Title: Small molecules identified in mouse blood plasma after 10 weeks of normal oxygen or intermittent hypoxia

Blood plasma was collected from mice kept for 10 weeks either in normal air or under intermittent hypoxia, where oxygen is repeatedly lowered and restored. This exposure is a common experimental model of the oxygen swings of obstructive sleep apnoea. Small molecules were identified by matching LC-MS/MS fragment spectra to reference libraries, and samples from both conditions are considered together.

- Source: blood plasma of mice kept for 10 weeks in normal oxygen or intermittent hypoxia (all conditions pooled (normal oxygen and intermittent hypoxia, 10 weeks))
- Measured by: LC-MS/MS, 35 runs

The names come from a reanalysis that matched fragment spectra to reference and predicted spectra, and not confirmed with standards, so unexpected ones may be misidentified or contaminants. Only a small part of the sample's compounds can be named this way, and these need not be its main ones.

- N-Acetyltryptophan [identified in 34 of 35 runs]
- Glycerophosphocholine [identified in 33 of 35 runs]
- Pantothenic acid [identified in 33 of 35 runs]
- CAR 2:0 [identified in 31 of 35 runs]
- Glutamine [identified in 28 of 35 runs]
- Phenylacetylglycine [identified in 28 of 35 runs]
- Methionine [identified in 22 of 35 runs]
- Cholic acid [identified in 20 of 35 runs]
- Arginine [identified in 18 of 35 runs]
- Tyrosine [identified in 14 of 35 runs]
- Benzoylcarnitine [identified in 12 of 35 runs]
- Glu-Tyr [identified in 8 of 35 runs]
- 12-Ketolithocholic acid [identified in 4 of 35 runs]
- Histidine [identified in 3 of 35 runs]

The identifications cover amino acids, acetylcarnitine (CAR 2:0) and benzoylcarnitine, and the bile acids cholic acid and 12-ketolithocholic acid. Phenylacetylglycine is a host–gut microbe co-metabolite: bacteria make phenylacetate, and rodents conjugate it with glycine. Spectral matching picks up only a small share of plasma metabolites, so many major compounds are not detected.